== ALDH18A1 (Delta-1-pyrroline-5-carboxylate synthase) in Bos taurus ==

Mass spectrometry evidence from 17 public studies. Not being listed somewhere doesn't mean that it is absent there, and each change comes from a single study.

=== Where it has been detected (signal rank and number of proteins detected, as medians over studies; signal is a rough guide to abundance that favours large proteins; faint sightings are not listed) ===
• granulosa cells — rank 300 of 4100 (1 study)
• anterior pituitary — rank 300 of 3800 (1 study)
• cumulus cells — rank 230 of 2100 (1 study)
• arcuate nucleus — rank 370 of 4300 (1 study)
• testis — rank 660 of 4400 (1 study)
• MDBK cells (Bos taurus with Caprine alphaherpesvirus 1) — rank 620 of 3100 (1 study)
• MDBK cells — rank 640 of 3100 (1 study)
• myoblasts — rank 860 of 4800 (1 study)
• kidney — rank 950 of 5200 (1 study)
• corpus luteum — rank 560 of 1700 (1 study)
• submandibular gland — rank 880 of 3100 (1 study)
• rumen epithelium — rank 920 of 3000 (1 study)
• endometrial epithelial cells — rank 890 of 1700 (1 study)
• sperm — rank 1100 of 2500 (1 study)
• 8-12 cell embryo — rank 930 of 1600 (1 study)
• blastocyst — rank 1200 of 2000 (1 study)

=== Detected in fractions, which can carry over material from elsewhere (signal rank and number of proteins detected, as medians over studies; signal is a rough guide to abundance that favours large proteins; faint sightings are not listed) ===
• uterine fluid, extracellular vesicles — rank 23 of 2100 (1 study)
• heart, mitochondria — rank 730 of 3500 (1 study)

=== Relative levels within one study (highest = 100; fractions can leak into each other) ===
• endometrium decellularized extracellular matrix 100, ovarian cortex decellularized extracellular matrix 66, oviduct decellularized extracellular matrix 55, ovarian medulla decellularized extracellular matrix 40

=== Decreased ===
• estrous cycle day 8-12 vs day 5-7 — corpus luteum of German Fleckvieh dairy cows — 1.8x (n=8)

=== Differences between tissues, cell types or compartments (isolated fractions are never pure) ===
• endometrium vs oviduct — Bos taurus decellularized extracellular matrix — 1.8x higher (n=10)